Lymphocyte antigen 6K (Ly6k), Mus musculus [Q9CWP4]

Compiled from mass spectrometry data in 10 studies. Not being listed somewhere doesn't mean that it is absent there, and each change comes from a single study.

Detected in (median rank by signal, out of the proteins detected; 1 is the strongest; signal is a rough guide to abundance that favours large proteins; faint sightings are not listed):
- sperm [rank 1100 of 3800 (2 studies)]
- testis [rank 1600 of 6200 (6 studies, 250 to 2500)]
- round spermatids [rank 2800 of 5200 (1 study)]

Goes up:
- sorted male germ cells from mouse testis; zygotene vs leptotene spermatocytes: 2.7x (n=3)
- sorted male germ cells from mouse testis; early pachytene vs zygotene spermatocytes: 2.8x (n=3)